## Arabidopsis thaliana CGL160, Protein CONSERVED ONLY IN THE GREEN LINEAGE 160, chloroplastic

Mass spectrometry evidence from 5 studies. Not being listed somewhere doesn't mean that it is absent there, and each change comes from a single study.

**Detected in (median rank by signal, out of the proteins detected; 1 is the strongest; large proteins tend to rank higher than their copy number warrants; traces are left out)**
* whole plant: no. 3400 of 10000 (1 study)

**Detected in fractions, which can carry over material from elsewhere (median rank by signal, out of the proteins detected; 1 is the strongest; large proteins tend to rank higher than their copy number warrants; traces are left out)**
* shoot, thylakoids: no. 360 of 2600 (1 study)
* chloroplasts: no. 830 of 3700 (1 study)

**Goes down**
* 8 h high light vs normal light, in leaves of 5-week-old Arabidopsis thaliana Col-0 plants: 2.2× (n=4)
* lon1-1 mutant vs wild type Col-0, in 8-day-old dark-grown seedlings of Arabidopsis thaliana: 2.1× (n=3)